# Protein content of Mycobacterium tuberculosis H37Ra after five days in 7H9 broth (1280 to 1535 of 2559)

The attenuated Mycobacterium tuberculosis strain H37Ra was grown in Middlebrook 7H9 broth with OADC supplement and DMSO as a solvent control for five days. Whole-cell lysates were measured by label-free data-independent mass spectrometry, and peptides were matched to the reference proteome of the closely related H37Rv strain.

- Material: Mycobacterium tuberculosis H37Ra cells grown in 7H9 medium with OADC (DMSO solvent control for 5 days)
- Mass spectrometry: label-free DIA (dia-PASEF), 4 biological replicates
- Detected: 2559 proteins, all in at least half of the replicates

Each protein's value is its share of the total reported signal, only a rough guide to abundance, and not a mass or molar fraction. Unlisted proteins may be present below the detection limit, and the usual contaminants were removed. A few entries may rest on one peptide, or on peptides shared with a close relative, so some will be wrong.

| gene | protein | abundance (%) |
| --- | --- | --- |
| apeB | Probable M18 family aminopeptidase 2 | 0.016 |
| echA17 | Probable enoyl-CoA hydratase EchA17 | 0.016 |
| Rv2035 | Activator of Hsp90 ATPase homologue 1/2-like C-terminal domain-containing protein | 0.016 |
| Rv2568c | Uncharacterized protein Rv2568c | 0.016 |
| Rv2525c | Putative peptidoglycan hydrolase Rv2525c | 0.016 |
| Rv2052c | Conserved protein | 0.016 |
| pyrR | Bifunctional protein PyrR | 0.016 |
| cyp137 | Putative cytochrome P450 137 | 0.016 |
| Rv3161c | Possible dioxygenase | 0.016 |
| Rv1767 | Conserved protein | 0.016 |
| ispF | 2-C-methyl-D-erythritol 2,4-cyclodiphosphate synthase | 0.016 |
| Rv0686 | Probable membrane protein | 0.016 |
| Rv1730c | Possible penicillin-binding protein | 0.016 |
| obg | GTPase Obg | 0.016 |
| prpD | 2-methylcitrate dehydratase | 0.016 |
| glbO | Group 2 truncated hemoglobin GlbO | 0.016 |
| Rv0330c | HTH tetR-type domain-containing protein | 0.016 |
| Rv2743c | Putative envelope-preserving system protein Rv2743c | 0.016 |
| argD | Acetylornithine aminotransferase | 0.015 |
| Rv3579c | Uncharacterized tRNA/rRNA methyltransferase Rv3579c | 0.015 |
| rhlE | Probable ATP-dependent RNA helicase RhlE | 0.015 |
| eccC4 | ESX-4 secretion system protein EccC4 | 0.015 |
| cydC | Probable 'component linked with the assembly of cytochrome' transport transmembrane ATP-binding protein ABC transporter CydC | 0.015 |
| pncB2 | Nicotinate phosphoribosyltransferase pncB2 | 0.015 |
| nrdF1 | Ribonucleoside-diphosphate reductase subunit beta nrdF1 | 0.015 |
| Rv1320c | Uncharacterized protein Rv1320c | 0.015 |
| fadE34 | Acyl-CoA dehydrogenase FadE34 | 0.015 |
| gabT | 4-aminobutyrate aminotransferase | 0.015 |
| nuoD | NADH-quinone oxidoreductase subunit D | 0.015 |
| clpX | ATP-dependent Clp protease ATP-binding subunit ClpX | 0.015 |
| trpC | Indole-3-glycerol phosphate synthase | 0.015 |
| purN | Phosphoribosylglycinamide formyltransferase | 0.015 |
| cmaA1 | Cyclopropane mycolic acid synthase 1 | 0.015 |
| Rv0862c | Conserved protein | 0.015 |
| fadE7 | Acyl-CoA dehydrogenase FadE7 | 0.015 |
| sdhA | Succinate dehydrogenase flavoprotein subunit | 0.015 |
| narI | Probable respiratory nitrate reductase (Gamma chain) NarI | 0.015 |
| pks7 | Probable polyketide synthase Pks7 | 0.015 |
| oppB | Oligopeptide transport system permease protein OppB | 0.015 |
| Rv3677c | Possible hydrolase | 0.015 |
| Rv0502 | Uncharacterized protein Rv0502 | 0.015 |
| cmtR | HTH-type transcriptional regulator CmtR | 0.015 |
| ponA2 | peptidoglycan glycosyltransferase | 0.015 |
| Rv3691 | Uncharacterized membrane protein Rv3691 | 0.015 |
| parA | Probable chromosome partitioning protein ParA | 0.015 |
| vapC13 | Ribonuclease VapC13 | 0.015 |
| rnj | Ribonuclease J | 0.015 |
| ligC | DNA ligase C | 0.015 |
| darG | DNA ADP-ribosyl glycohydrolase | 0.015 |
| Rv2962c | PGL/p-HBAD biosynthesis rhamnosyltransferase | 0.015 |
| lipV | Lipase LipV | 0.015 |
| vapC37 | Ribonuclease VapC37 | 0.015 |
| eccE2 | ESX-2 secretion system protein EccE2 | 0.015 |
| xseA | Exodeoxyribonuclease 7 large subunit | 0.015 |
| zmp1 | Probable zinc metalloprotease Zmp1 | 0.015 |
| Rv0540 | Glycosyltransferase involved in cell wall biogenesis | 0.015 |
| Rv1276c | Uncharacterized protein Rv1276c | 0.015 |
| ctpV | Probable copper-exporting P-type ATPase V | 0.015 |
| grcC2 | Dimethylallyltranstransferase | 0.015 |
| Rv1566c | Possible Inv protein | 0.015 |
| Rv3705c | Conserved protein | 0.015 |
| Rv2554c | Putative pre-16S rRNA nuclease | 0.015 |
| Rv2917 | Uncharacterized protein Rv2917 | 0.015 |
| eccE5 | ESX-5 secretion system protein EccE5 | 0.015 |
| furA | Transcriptional regulator FurA | 0.015 |
| Rv1835c | Putative serine esterase Rv1835c | 0.015 |
| Rv2548A | Conserved protein | 0.015 |
| Rv0187 | Catechol O-methyltransferase | 0.015 |
| sirR | Probable transcriptional repressor SirR | 0.015 |
| vapC3 | Ribonuclease VapC3 | 0.015 |
| proV | Possible osmoprotectant (Glycine betaine/carnitine/choline/L-proline) transport ATP-binding protein ABC transporter ProV | 0.015 |
| rpsT | Small ribosomal subunit protein bS20 | 0.015 |
| gnd2 | Probable 6-phosphogluconate dehydrogenase,decarboxylating Gnd2 | 0.015 |
| Rv2672 | Possible secreted protease | 0.015 |
| lat | L-lysine-epsilon aminotransferase | 0.014 |
| Rv2042c | Conserved protein | 0.014 |
| Rv3671c | Serine protease Rv3671c | 0.014 |
| Rv3304 | Conserved protein | 0.014 |
| tagA | Probable DNA-3-methyladenine glycosylase I TagA (Tag I) (3-methyladenine-DNA glycosylase I, constitutive) (DNA-3-methyladenine glycosidase I) | 0.014 |
| smpB | SsrA-binding protein | 0.014 |
| Rv3160c | Possible transcriptional regulatory protein (Probably TetR-family) | 0.014 |
| Rv1376 | TfuA domain-containing protein | 0.014 |
| Rv0272c | Alpha/beta hydrolase | 0.014 |
| Rv0204c | Probable conserved transmembrane protein | 0.014 |
| bsaP | Biotin synthase auxiliary protein | 0.014 |
| moaE1 | Molybdopterin synthase catalytic subunit 1 | 0.014 |
| rocA | L-glutamate gamma-semialdehyde dehydrogenase | 0.014 |
| asnB | Putative asparagine synthetase [glutamine-hydrolyzing] | 0.014 |
| mmpL1 | Probable transport protein MmpL1 | 0.014 |
| dagK | Diacylglycerol kinase | 0.014 |
| recA | Protein RecA | 0.014 |
| eis | N-acetyltransferase Eis | 0.014 |
| lipA | Lipoyl synthase | 0.014 |
| Rv1118c | Conserved protein | 0.014 |
| Rv1825 | UPF0749 protein Rv1825 | 0.014 |
| aftB | Terminal beta-(1->2)-arabinofuranosyltransferase | 0.014 |
| rfbE | Probable O-antigen/lipopolysaccharide transport ATP-binding protein ABC transporter RfbE | 0.014 |
| mshD | Mycothiol acetyltransferase | 0.014 |
| Rv2137c | Protein kinase domain-containing protein | 0.014 |
| nuoJ | NADH-quinone oxidoreductase subunit J | 0.014 |
| glpK | Glycerol kinase | 0.014 |
| Rv1024 | Possible conserved membrane protein | 0.014 |
| eccB2 | ESX-2 secretion system ATPase EccB2 | 0.014 |
| Rv1086 | (2Z,6E)-farnesyl diphosphate synthase | 0.014 |
| dgt | Deoxyguanosinetriphosphate triphosphohydrolase-like protein | 0.014 |
| mraY | Phospho-N-acetylmuramoyl-pentapeptide-transferase | 0.014 |
| ctpI | Probable cation-transporting ATPase I | 0.014 |
| cysA | Sulfate/thiosulfate import ATP-binding protein CysA | 0.014 |
| Rv3699 | Conserved protein | 0.014 |
| Rv1688 | Putative 3-methyladenine DNA glycosylase | 0.014 |
| ychF | Ribosome-binding ATPase YchF | 0.014 |
| ansP2 | L-asparagine permease 2 | 0.014 |
| deaD | ATP-dependent RNA helicase DeaD | 0.014 |
| Rv1417 | Uncharacterized protein Rv1417 | 0.014 |
| moeA1 | Molybdopterin molybdenumtransferase 1 | 0.014 |
| Rv3079c | Conserved protein | 0.014 |
| lpqO | Probable conserved lipoprotein LpqO | 0.014 |
| bioB | Biotin synthase | 0.014 |
| rmlB | dTDP-glucose 4,6-dehydratase | 0.014 |
| relJ | Antitoxin RelJ | 0.014 |
| Rv2683 | Conserved protein | 0.014 |
| Rv2102 | Uncharacterized protein Rv2102 | 0.014 |
| Rv2575 | Uncharacterized protein Rv2575 | 0.014 |
| carD | RNA polymerase-binding transcription factor CarD | 0.014 |
| Rv2360c | YbaB/EbfC DNA-binding family protein | 0.014 |
| mbcT | NAD(+) phosphorylase MbcT | 0.014 |
| mmuM | Probable homocysteine S-methyltransferase MmuM (S-methylmethionine:homocysteine methyltransferase) (Cysteine methyltransferase) | 0.014 |
| Rv3267 | Conserved protein (CPSA-related protein) | 0.014 |
| Rv3773c | Conserved protein | 0.014 |
| Rv2134c | Conserved protein | 0.014 |
| fadD1 | Possible fatty-acid-CoA ligase FadD1 (Fatty-acid-CoA synthetase) (Fatty-acid-CoA synthase) | 0.014 |
| mutB | Probable methylmalonyl-CoA mutase large subunit | 0.014 |
| Rv0737 | Possible transcriptional regulatory protein | 0.013 |
| Rv1443c | SRPBCC family protein | 0.013 |
| thrB | Homoserine kinase | 0.013 |
| php | Phosphotriesterase homology protein | 0.013 |
| Rv1866 | Probable CoA-transferase Rv1866 | 0.013 |
| Rv2228c | Bifunctional protein Rv2228c | 0.013 |
| Rv3669 | Probable conserved transmembrane protein | 0.013 |
| Rv0421c | Abhydrolase_11 domain-containing protein | 0.013 |
| dapE2 | Conserved protein | 0.013 |
| nadE | Glutamine-dependent NAD(+) synthetase | 0.013 |
| Rv1100 | Conserved protein | 0.013 |
| mazF7 | Probable endoribonuclease MazF7 | 0.013 |
| Rv3525c | Possible siderophore-binding protein | 0.013 |
| Rv1050 | Probable oxidoreductase | 0.013 |
| gcvP | Probable glycine dehydrogenase (decarboxylating) | 0.013 |
| idsA2 | (2E,6E)-farnesyl diphosphate synthase | 0.013 |
| Rv2637 | Uncharacterized membrane protein Rv2637 | 0.013 |
| Rv2003c | Uncharacterized protein Rv2003c | 0.013 |
| proB | Glutamate 5-kinase | 0.013 |
| mce4F | Mce-family protein Mce4F | 0.013 |
| pmmA | Probable phosphomannomutase PmmA (PMM) (Phosphomannose mutase) | 0.013 |
| Rv1377c | Transferase | 0.013 |
| Rv0163 | Conserved protein | 0.013 |
| Rv2307c | Uncharacterized protein Rv2307c | 0.013 |
| lepB | Signal peptidase I | 0.013 |
| bisC | Probable biotin sulfoxide reductase BisC (BDS reductase) (BSO reductase) | 0.013 |
| lhr | Probable ATP-dependent helicase Lhr (Large helicase-related protein) | 0.013 |
| Rv0139 | Possible oxidoreductase | 0.013 |
| Rv0765c | Probable oxidoreductase | 0.013 |
| Rv0177 | Probable conserved Mce associated protein | 0.013 |
| psd | Phosphatidylserine decarboxylase proenzyme | 0.013 |
| lprC | Possible lipoprotein LprC | 0.013 |
| mtnP | S-methyl-5'-thioadenosine phosphorylase | 0.013 |
| PPE18 | PPE family protein PPE18 | 0.013 |
| bkdB | 3-methyl-2-oxobutanoate dehydrogenase subunit beta | 0.013 |
| vapB42 | Putative antitoxin VapB42 | 0.013 |
| aspC | Alanine aminotransferase | 0.013 |
| Rv3839 | DUF2470 domain-containing protein | 0.013 |
| Rv2474c | DUF2145 domain-containing protein | 0.013 |
| Rv3066 | Probable transcriptional regulatory protein (Probably DeoR-family) | 0.013 |
| Rv0537c | Probable integral membrane protein | 0.013 |
| Rv2850c | Uncharacterized protein Rv2850c | 0.013 |
| Rv3031 | Probable 1,4-alpha-glucan branching enzyme Rv3031 | 0.013 |
| car | Carboxylic acid reductase | 0.013 |
| ureC | Urease subunit alpha | 0.013 |
| Rv3168 | Putative aminoglycoside phosphotransferase | 0.013 |
| narL | Probable transcriptional regulatory protein NarL | 0.013 |
| Rv2074 | F420H(2)-dependent biliverdin reductase | 0.013 |
| Rv0188 | Probable conserved transmembrane protein | 0.013 |
| Rv1993c | Uncharacterized protein Rv1993c | 0.013 |
| recF | DNA replication and repair protein RecF | 0.013 |
| Rv2717c | Peroxynitrite isomerase 1 | 0.013 |
| cut6 | Carboxylesterase/lipase Culp6 | 0.013 |
| Rv0774c | Acyl-CoA:diacylglycerol acyltransferase | 0.013 |
| espC | ESX-1 secretion-associated protein EspC | 0.013 |
| coaA | Pantothenate kinase | 0.013 |
| ileS | Isoleucine--tRNA ligase | 0.013 |
| Rv3142c | Serine/threonine protein kinase | 0.013 |
| Rv2854 | Hydrolase_4 domain-containing protein | 0.013 |
| pmmB | Probable phosphomannomutase PmmB (Phosphomannose mutase) | 0.013 |
| Rv1333 | Uncharacterized aminopeptidase Rv1333 | 0.013 |
| Rv0991c | Conserved serine rich protein | 0.013 |
| secF | Protein translocase subunit SecF | 0.013 |
| fadA6 | Steroid 3-ketoacyl-CoA thiolase FadA6 | 0.013 |
| Rv2613c | AP-4-A phosphorylase | 0.013 |
| Rv0986 | Uncharacterized ABC transporter ATP-binding protein Rv0986 | 0.013 |
| metH | Methionine synthase | 0.013 |
| aosR | Oxidative stress regulator AosR | 0.013 |
| Rv3755c | Conserved protein | 0.013 |
| Rv1085c | UPF0073 membrane protein Rv1085c | 0.012 |
| Rv0027 | Uncharacterized protein Rv0027 | 0.012 |
| Rv1393c | Probable monoxygenase | 0.012 |
| bioF2 | Putative 8-amino-7-oxononanoate synthase 2 | 0.012 |
| pntAb | proton-translocating NAD(P)(+) transhydrogenase | 0.012 |
| alkB | Probable transmembrane alkane 1-monooxygenase AlkB (Alkane 1-hydroxylase) (Lauric acid omega-hydroxylase) (Omega-hydroxylase) (Fatty acid omega-hydroxylase) (Alkane hydroxylase-rubredoxin) | 0.012 |
| Rv1977 | Conserved protein | 0.012 |
| Rv0633c | Possible exported protein | 0.012 |
| dipZ | Protein DipZ | 0.012 |
| Rv1761c | Possible exported protein | 0.012 |
| mbtF | Phenyloxazoline synthase MbtB | 0.012 |
| Rv3627c | Carboxypeptidase Rv3627c | 0.012 |
| fbpC | Diacylglycerol acyltransferase/mycolyltransferase Ag85C | 0.012 |
| trmD | tRNA (guanine-N(1)-)-methyltransferase | 0.012 |
| Rv0075 | Probable aminotransferase | 0.012 |
| Rv2297 | Uncharacterized protein Rv2297 | 0.012 |
| pdxH | Pyridoxine 5'-phosphate oxidase | 0.012 |
| Rv0939 | Possible bifunctional enzyme: 2-hydroxyhepta-2,4-diene-1,7-dioate isomerase (HHDD isomerase) + cyclase/dehydrase | 0.012 |
| hisG | ATP phosphoribosyltransferase | 0.012 |
| Rv0940c | Uncharacterized protein Rv0940c | 0.012 |
| lipI | Esterase LipI | 0.012 |
| nmtR | HTH-type transcriptional regulator NmtR | 0.012 |
| Rv1748 | Lipase modulator | 0.012 |
| Rv1711 | Uncharacterized RNA pseudouridine synthase Rv1711 | 0.012 |
| dapE | Putative succinyl-diaminopimelate desuccinylase DapE | 0.012 |
| Rv0216 | Double hotdog hydratase | 0.012 |
| Rv2011c | Uncharacterized protein Rv2011c | 0.012 |
| hrcA | Heat-inducible transcription repressor HrcA | 0.012 |
| vapC28 | Ribonuclease VapC28 | 0.012 |
| mmpL2 | Probable transport protein MmpL2 | 0.012 |
| Rv0412c | Possible conserved membrane protein | 0.012 |
| Rv0309 | Possible conserved exported protein | 0.012 |
| pknI | Serine/threonine-protein kinase PknI | 0.012 |
| Rv3364c | Serine protease inhibitor Rv3364c | 0.012 |
| Rv2036 | MDMPI_N domain-containing protein | 0.012 |
| Rv0713 | Probable conserved transmembrane protein | 0.012 |
| Rv2258c | S-adenosylmethionine-dependent methyltransferase Rv2258c | 0.012 |
| Rv0052 | Conserved protein | 0.012 |
| Rv3604c | Probable conserved transmembrane protein rich in alanine and arginine and proline | 0.012 |
| Rv0219 | Probable conserved transmembrane protein | 0.012 |
| Rv0493c | Uncharacterized protein Rv0493c | 0.012 |
| Rv0332 | Conserved protein | 0.012 |
| Rv3435c | Probable conserved transmembrane protein | 0.012 |
| Rv3510c | Conserved protein | 0.012 |
| accD3 | Probable biotin-dependent acyl-coenzyme A carboxylase beta3 subunit | 0.012 |
| Rv2742A | Uncharacterized protein Rv2742A | 0.012 |
| Rv0825c | Conserved protein | 0.012 |
| hisN | Histidinol-phosphatase | 0.012 |
| fadE19 | Possible acyl-CoA dehydrogenase FadE19 (MMGC) | 0.012 |
| Rv0333 | SnoaL-like domain-containing protein | 0.012 |
| hsaE | Probable hydratase | 0.012 |
| scpB | Possible segregation and condensation protein ScpB | 0.012 |
| glnD | Bifunctional uridylyltransferase/uridylyl-removing enzyme | 0.012 |
| CBD2 | Cellulose/chitin binding protein Rv1987 | 0.012 |
| ephE | Possible epoxide hydrolase EphE (Epoxide hydratase) (Arene-oxide hydratase) | 0.012 |